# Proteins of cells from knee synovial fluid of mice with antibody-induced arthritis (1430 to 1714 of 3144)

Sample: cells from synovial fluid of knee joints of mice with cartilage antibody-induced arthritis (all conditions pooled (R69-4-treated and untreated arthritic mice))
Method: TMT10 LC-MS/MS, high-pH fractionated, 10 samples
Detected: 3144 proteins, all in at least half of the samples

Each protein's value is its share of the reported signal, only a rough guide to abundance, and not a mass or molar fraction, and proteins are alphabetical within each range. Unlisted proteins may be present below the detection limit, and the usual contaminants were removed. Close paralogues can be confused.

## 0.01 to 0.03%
Gene name,Protein id,Name
1600014C10Rik,Q8WUR0,Protein C19orf12 homolog
Abcc4,E9Q236,ATP-binding cassette sub-family C member 4
Acads,Q07417,"Short-chain specific acyl-CoA dehydrogenase, mitochondrial"
Acsl5,Q8JZR0,Long-chain-fatty-acid--CoA ligase 5
Adk,P55264,Adenosine kinase
Agfg1,Q8K2K6,Arf-GAP domain and FG repeat-containing protein 1
Ahnak2,F7CVJ5,
Aifm1,Q9Z0X1,"Apoptosis-inducing factor 1, mitochondrial"
Aldh1a1,P24549,Aldehyde dehydrogenase 1A1
Alyref,O08583,THO complex subunit 4
Anp32b,Q9EST5,Acidic leucine-rich nuclear phosphoprotein 32 family member B
Antxr2,Q6DFX2,Anthrax toxin receptor 2
Anxa4,P97429,Annexin A4
Arhgap17,Q3UIA2,Rho GTPase-activating protein 17
Arhgap30,Q640N3,Rho GTPase-activating protein 30
Arl8b,Q9CQW2,ADP-ribosylation factor-like protein 8B
Arrb1,Q8BWG8,Beta-arrestin-1
Asap1,Q9QWY8,"Arf-GAP with SH3 domain, ANK repeat and PH domain-containing protein 1"
Atp1a3/Atp1a2,Q6PIC6,Sodium/potassium-transporting ATPase subunit alpha-3
Atxn10,P28658,Ataxin-10
B4galnt1,Q09200,"Beta-1,4 N-acetylgalactosaminyltransferase 1"
Baz1b,Q9Z277,Tyrosine-protein kinase BAZ1B
Bst1,Q64277,ADP-ribosyl cyclase/cyclic ADP-ribose hydrolase 2
C1qb,P14106,Complement C1q subcomponent subunit B
C1qc,Q02105,Complement C1q subcomponent subunit C
Cbfb,Q08024,Core-binding factor subunit beta
Ccr1,P51675,C-C chemokine receptor type 1
Cd300lf,Q6SJQ7,CMRF35-like molecule 1
Cdk2/Cdk3,P97377,Cyclin-dependent kinase 2
Cds2,Q99L43,Phosphatidate cytidylyltransferase 2
Cfhr2,Q8R0I8,BC026782 protein
Chmp1a,Q921W0,Charged multivesicular body protein 1a
Cisd2,Q9CQB5,CDGSH iron-sulfur domain-containing protein 2
Cox6c,Q9CPQ1,Cytochrome c oxidase subunit 6C
Cox7c,P17665,"Cytochrome c oxidase subunit 7C, mitochondrial"
Cpn1,Q9JJN5,Carboxypeptidase N catalytic chain
Creg1,O88668,Protein CREG1
Crp,P14847,C-reactive protein
Ctsl,P06797,Procathepsin L
Cyth4,Q80YW0,Cytohesin-4
Dab2,P98078,Disabled homolog 2
Dctn3,Q9Z0Y1,Dynactin subunit 3
Ddx19a,Q61655,ATP-dependent RNA helicase DDX19A
Ddx39a,Q8VDW0,ATP-dependent RNA helicase DDX39A
Dnajb11,Q99KV1,DnaJ homolog subfamily B member 11
Dnmt1,P13864,DNA (cytosine-5)-methyltransferase 1
Eea1,Q8BL66,Early endosome antigen 1
Eif2a,Q8BJW6,Eukaryotic translation initiation factor 2A
Eif3f,Q9DCH4,Eukaryotic translation initiation factor 3 subunit F
Emilin2,Q8K482,EMILIN-2
Ensa,P60840,Alpha-endosulfine
Erlin2,Q8BFZ9,Erlin-2
Farsa,Q8C0C7,Phenylalanine--tRNA ligase alpha subunit
Fcn2,O70497,Ficolin-2
Fgd3,O88842,"FYVE, RhoGEF and PH domain-containing protein 3"
Fkbp15,Q6P9Q6,FK506-binding protein 15
Fkbp2,P45878,Peptidyl-prolyl cis-trans isomerase FKBP2
Fubp1,Q91WJ8,Far upstream element-binding protein 1
Get3,O54984,ATPase GET3
Gfus,P23591,GDP-L-fucose synthase
Gga1,Q8R0H9,ADP-ribosylation factor-binding protein GGA1
Glb1,P23780,Beta-galactosidase
Gmfb,Q9CQI3,Glia maturation factor beta
Gmps,Q3THK7,GMP synthase [glutamine-hydrolyzing]
Gna13,P27601,Guanine nucleotide-binding protein subunit alpha-13
Gpc1,Q9QZF2,Glypican-1
Gpsm3,Q3U1Z5,G-protein-signaling modulator 3
H1-0,P10922,Histone H1.0
Ighv6-3,A0A075B5T2,Immunoglobulin heavy variable 6-3
Inpp1,P49442,Inositol polyphosphate 1-phosphatase
Ipo7,Q9EPL8,Importin-7
Isg15,Q64339,Ubiquitin-like protein ISG15
Klc1,Q5UE59,Kinesin light chain 1
Kpna3,O35344,Importin subunit alpha-4
Lamtor3,O88653,Ragulator complex protein LAMTOR3
Lancl2,Q9JJK2,LanC-like protein 2
Lrrc47,Q505F5,Leucine-rich repeat-containing protein 47
Ltb4r,O88855,Leukotriene B4 receptor 1
Luc7l3,Q5SUF2,Luc7-like protein 3
M6pr,P24668,Cation-dependent mannose-6-phosphate receptor
Man2b2,O54782,Epididymis-specific alpha-mannosidase
Mcm6,P97311,DNA replication licensing factor MCM6
Mfap1b/Mfap1a,C0HKD9,Microfibrillar-associated protein 1B
Myadm,O35682,Myeloid-associated differentiation marker
Naca,Q60817,Nascent polypeptide-associated complex subunit alpha
Ncstn,P57716,Nicastrin
Ndufs1,Q91VD9,"NADH-ubiquinone oxidoreductase 75 kDa subunit, mitochondrial"
Niban2,Q8R1F1,Protein Niban 2
Nudt21,Q9CQF3,Cleavage and polyadenylation specificity factor subunit 5
Oas3,Q8VI93,2'-5'-oligoadenylate synthase 3
Osbpl8,B9EJ86,Oxysterol-binding protein-related protein 8
Otub1,Q7TQI3,Ubiquitin thioesterase OTUB1
Pacs1,Q8K212,Phosphofurin acidic cluster sorting protein 1
Pdcd5,P56812,Programmed cell death protein 5
Pdcl3,Q8BVF2,Phosducin-like protein 3
Pdlim5,Q8CI51,PDZ and LIM domain protein 5
Pds5b,Q4VA53,Sister chromatid cohesion protein PDS5 homolog B
Pfas,Q5SUR0,Phosphoribosylformylglycinamidine synthase
Pfdn2,O70591,Prefoldin subunit 2
Pik3cg,Q9JHG7,"Phosphatidylinositol 4,5-bisphosphate 3-kinase catalytic subunit gamma isoform"
Pip4k2a,O70172,Phosphatidylinositol 5-phosphate 4-kinase type-2 alpha
Pirb,P97484,Paired immunoglobulin-like receptor B
Pla2g7,Q60963,Platelet-activating factor acetylhydrolase
Plaur,P35456,Urokinase plasminogen activator surface receptor
Pnn,O35691,Pinin
Prmt1,Q9JIF0,Protein arginine N-methyltransferase 1
Proz,Q9CQW3,Vitamin K-dependent protein Z
Psat1,Q99K85,Phosphoserine aminotransferase
Pspc1,Q8R326,Paraspeckle component 1
Pstpip2,Q99M15,Proline-serine-threonine phosphatase-interacting protein 2
Rab31,Q921E2,Ras-related protein Rab-31
Rab8b,P61028,Ras-related protein Rab-8B
Rbm8a,Q9CWZ3,RNA-binding protein 8A
Rcc1,Q8VE37,Regulator of chromosome condensation
Rgs14,P97492,Regulator of G-protein signaling 14
Rgs19,Q9CX84,Regulator of G-protein signaling 19
Ripk1,Q60855,Receptor-interacting serine/threonine-protein kinase 1
Rpl14,Q9CR57,Large ribosomal subunit protein eL14
Rpl21,O09167,Large ribosomal subunit protein eL21
Rpl27,P61358,Large ribosomal subunit protein eL27
Rps14,P62264,Small ribosomal subunit protein uS11
Rps17,P63276,Small ribosomal subunit protein eS17
Rps26,P62855,Small ribosomal subunit protein eS26
Rps27,Q6ZWU9,Small ribosomal subunit protein eS27
Rps6ka2,Q9WUT3,Ribosomal protein S6 kinase alpha-2
Rtn1,Q8K0T0,Reticulon-1
Sar1b,Q9CQC9,Small COPII coat GTPase SAR1B
Scamp2,Q9ERN0,Secretory carrier-associated membrane protein 2
Scfd1,Q8BRF7,Sec1 family domain-containing protein 1
Sec23b,Q9D662,Protein transport protein Sec23B
Sec24c,A0A286YDI8,"SEC24 homolog C, COPII coat complex component"
Sf1,Q64213,Splicing factor 1
Sf3b4,Q8QZY9,Splicing factor 3B subunit 4
Sgta,Q8BJU0,Small glutamine-rich tetratricopeptide repeat-containing protein alpha
Sin3a,Q60520,Paired amphipathic helix protein Sin3a
Snx1,Q9WV80,Sorting nexin-1
Spcs3,Q6ZWQ7,Signal peptidase complex subunit 3
Srp72,F8VQC1,Signal recognition particle subunit SRP72
Ssr3,Q9DCF9,Translocon-associated protein subunit gamma
Ssrp1,Q08943,FACT complex subunit SSRP1
Stk17b,Q8BG48,Serine/threonine-protein kinase 17B
Surf4,Q64310,Surfeit locus protein 4
Tap2,Q80WF7,Antigen peptide transporter 2
Tcerg1,Q8CGF7,Transcription elongation regulator 1
Tes,P47226,Testin
Tm9sf3,Q9ET30,Transmembrane 9 superfamily member 3
Tma7,Q8K003,Translation machinery-associated protein 7
Tmed2,Q9R0Q3,Transmembrane emp24 domain-containing protein 2
Tomm34,Q9CYG7,Mitochondrial import receptor subunit TOM34
Trappc3,O55013,Trafficking protein particle complex subunit 3
Trim25,Q61510,E3 ubiquitin/ISG15 ligase TRIM25
Trir,Q9D735,Telomerase RNA component interacting RNase
Trnt1,Q8K1J6,"CCA tRNA nucleotidyltransferase 1, mitochondrial"
Tsn,Q62348,Translin
Txndc17,Q9CQM5,Thioredoxin domain-containing protein 17
U2surp,Q6NV83,U2 snRNP-associated SURP motif-containing protein
Uchl3/Uchl4,Q9JKB1,Ubiquitin carboxyl-terminal hydrolase isozyme L3
Unc13d,B2RUP2,Protein unc-13 homolog D
Upf1,Q9EPU0,Regulator of nonsense transcripts 1
Usp4,P35123,Ubiquitin carboxyl-terminal hydrolase 4
Vapb,Q9QY76,Vesicle-associated membrane protein-associated protein B
Vps26a,P40336,Vacuolar protein sorting-associated protein 26A
Vps36,Q91XD6,Vacuolar protein-sorting-associated protein 36
Wdr5,P61965,WD repeat-containing protein 5
Wdr82,Q8BFQ4,WD repeat-containing protein 82
Wipf1,Q8K1I7,WAS/WASL-interacting protein family member 1
Wnk1,P83741,Serine/threonine-protein kinase WNK1

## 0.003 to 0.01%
Gene name,Accession,Description
Abce1,P61222,ATP-binding cassette sub-family E member 1
Acap1,Q8K2H4,"Arf-GAP with coiled-coil, ANK repeat and PH domain-containing protein 1"
Adrm1,Q9JKV1,Proteasomal ubiquitin receptor ADRM1
Agpat2,Q8K3K7,1-acyl-sn-glycerol-3-phosphate acyltransferase beta
Arap3,Q8R5G7,"Arf-GAP with Rho-GAP domain, ANK repeat and PH domain-containing protein 3"
Arf5,P84084,ADP-ribosylation factor 5
Arih1,Q9Z1K5,E3 ubiquitin-protein ligase ARIH1
Atl3,Q91YH5,Atlastin-3
Atp5f1e,P56382,"ATP synthase F(1) complex subunit epsilon, mitochondrial"
Atp6v1g1,Q9CR51,V-type proton ATPase subunit G 1
Atp8a1,P70704,Phospholipid-transporting ATPase IA
Atxn2l,Q7TQH0,Ataxin-2-like protein
Bmx,P97504,Cytoplasmic tyrosine-protein kinase BMX
Bsg,P18572,Basigin
Bud31,Q6PGH1,Protein BUD31 homolog
Ccar2,Q8VDP4,Cell cycle and apoptosis regulator protein 2
Cert1,Q9EQG9,Ceramide transfer protein
Cmtr1,Q9DBC3,Cap-specific mRNA (nucleoside-2'-O-)-methyltransferase 1
Cops2,P61202,COP9 signalosome complex subunit 2
Cpsf6,Q6NVF9,Cleavage and polyadenylation specificity factor subunit 6
Crocc,Q8CJ40,Rootletin
Ctps2,P70303,CTP synthase 2
Czib,Q8BHG2,CXXC motif containing zinc binding protein
Dgat1,Q9Z2A7,Diacylglycerol O-acyltransferase 1
Dlst,Q9D2G2,"Dihydrolipoyllysine-residue succinyltransferase component of 2-oxoglutarate dehydrogenase complex, mitochondrial"
Dnajc5,P60904,DnaJ homolog subfamily C member 5
Dynll1,P63168,"Dynein light chain 1, cytoplasmic"
Ear1,P97426,Eosinophil cationic protein 1
Ech1,O35459,"Delta(3,5)-Delta(2,4)-dienoyl-CoA isomerase, mitochondrial"
Eif1/Eif1b,P48024,Eukaryotic translation initiation factor 1
Eif4e,P63073,Eukaryotic translation initiation factor 4E
Eloc,P83940,Elongin-C
Emd,O08579,Emerin
Evi2b,Q8VD58,Protein EVI2B
Ewsr1,Q61545,RNA-binding protein EWS
Fcgr3,P08508,Low affinity immunoglobulin gamma Fc region receptor III
Fpr1,P33766,fMet-Leu-Phe receptor
Fpr2,O88536,Formyl peptide receptor 2
Fxyd5,P97808,FXYD domain-containing ion transport regulator 5
Galk1,Q9R0N0,Galactokinase
Gfm1,Q8K0D5,"Elongation factor G, mitochondrial"
Gng5,Q80SZ7,Guanine nucleotide-binding protein G(I)/G(S)/G(O) subunit gamma-5
Golim4,Q8BXA1,Golgi integral membrane protein 4
Gripap1,Q8VD04,GRIP1-associated protein 1
Hadh,Q61425,"Hydroxyacyl-coenzyme A dehydrogenase, mitochondrial"
Hagh,Q99KB8,"Hydroxyacylglutathione hydrolase, mitochondrial"
Hnrnph2,P70333,Heterogeneous nuclear ribonucleoprotein H2
Hnrnpr,F7B5B5,Heterogeneous nuclear ribonucleoprotein Q
Ifitm3,Q9CQW9,Interferon-induced transmembrane protein 3
Ighv1-76,A0A0B4J1N0,Immunoglobulin heavy variable 1-76
Inhba,Q04998,Inhibin beta A chain
Itgav,P43406,Integrin alpha-V
Lcat,P16301,Phosphatidylcholine-sterol acyltransferase
Lgmn,O89017,Legumain
Map1s,Q8C052,Microtubule-associated protein 1S
Mcm7,Q61881,DNA replication licensing factor MCM7
Mtdh,Q80WJ7,Protein LYRIC
Naa50,Q6PGB6,N-alpha-acetyltransferase 50
Nadk,P58058,NAD kinase
Naga,Q9QWR8,Alpha-N-acetylgalactosaminidase
Naxd,Q9CZ42,ATP-dependent (S)-NAD(P)H-hydrate dehydratase
Nlrx1,Q3TL44,NLR family member X1
Nomo1,Q6GQT9,BOS complex subunit NOMO1
Nup62,Q63850,Nuclear pore glycoprotein p62
Ogt,Q8CGY8,UDP-N-acetylglucosamine--peptide N-acetylglucosaminyltransferase 110 kDa subunit
Parvb,Q9ES46,Beta-parvin
Pfdn6,Q03958,Prefoldin subunit 6
Phf5a,P83870,PHD finger-like domain-containing protein 5A
Pik3cd,O35904,"Phosphatidylinositol 4,5-bisphosphate 3-kinase catalytic subunit delta isoform"
Pin4,Q9CWW6,Peptidyl-prolyl cis-trans isomerase NIMA-interacting 4
Ppme1,Q8BVQ5,Protein phosphatase methylesterase 1
Ppp6r1,Q7TSI3,Serine/threonine-protein phosphatase 6 regulatory subunit 1
Prkag1,O54950,5'-AMP-activated protein kinase subunit gamma-1
Prrc1,Q3UPH1,Protein PRRC1
Ptgr2,Q8VDQ1,Prostaglandin reductase 2
Ptpre,P49446,Receptor-type tyrosine-protein phosphatase epsilon
Pycr3,Q9DCC4,Pyrroline-5-carboxylate reductase 3
Qdpr,Q8BVI4,Dihydropteridine reductase
Rad21,Q61550,Double-strand-break repair protein rad21 homolog
Rad23a,P54726,UV excision repair protein RAD23 homolog A
Rap1gap2,Q5SVL6,Rap1 GTPase-activating protein 2
Rbm25,B2RY56,RNA-binding protein 25
Rbp4,Q00724,Retinol-binding protein 4
Rela,Q04207,Transcription factor p65
Rflnb,Q5SVD0,Refilin-B
Rheb,Q921J2,GTP-binding protein Rheb
Rpl36a,P83882,Large ribosomal subunit protein eL42
Sdhb,Q9CQA3,"Succinate dehydrogenase [ubiquinone] iron-sulfur subunit, mitochondrial"
Sec23ip,Q6NZC7,SEC23-interacting protein
Sec61b,Q9CQS8,Protein transport protein Sec61 subunit beta
Selenof,Q9ERR7,Selenoprotein F
Sephs1,Q8BH69,"Selenide, water dikinase 1"
Septin2,P42208,Septin-2
Sirt2,Q8VDQ8,NAD-dependent protein deacetylase sirtuin-2
Slc44a2,Q8BY89,Choline transporter-like protein 2
Smchd1,Q6P5D8,Structural maintenance of chromosomes flexible hinge domain-containing protein 1
Snx27,Q3UHD6,Sorting nexin-27
Snx3,O70492,Sorting nexin-3
Sp1,O89090,Transcription factor Sp1
Srp14,P16254,Signal recognition particle 14 kDa protein
Srrm1,Q52KI8,Serine/arginine repetitive matrix protein 1
Srsf5,O35326,Serine/arginine-rich splicing factor 5
Stfa1,P35175,Stefin-1
Stxbp5,Q8K400,Syntaxin-binding protein 5
Thbs4,Q9Z1T2,Thrombospondin-4
Tmem63a,Q91YT8,Mechanosensitive cation channel TMEM63A
Tnc,Q80YX1,Tenascin
Tnfaip2,Q61333,Tumor necrosis factor alpha-induced protein 2
Tpp1,O89023,Tripeptidyl-peptidase 1
Triobp,Q99KW3,TRIO and F-actin-binding protein
Tsc22d4,Q9EQN3,TSC22 domain family protein 4
Uba6,Q8C7R4,Ubiquitin-like modifier-activating enzyme 6
Uba7,Q9DBK7,Ubiquitin-like modifier-activating enzyme 7
Ubl5,Q9EPV8,Ubiquitin-like protein 5
Uqcrq,Q9CQ69,Cytochrome b-c1 complex subunit 8
Usp39,Q3TIX9,Ubiquitin carboxyl-terminal hydrolase 39
Vamp3/Vamp2,P63024,Vesicle-associated membrane protein 3
Zc3hav1,Q3UPF5,Zinc finger CCCH-type antiviral protein 1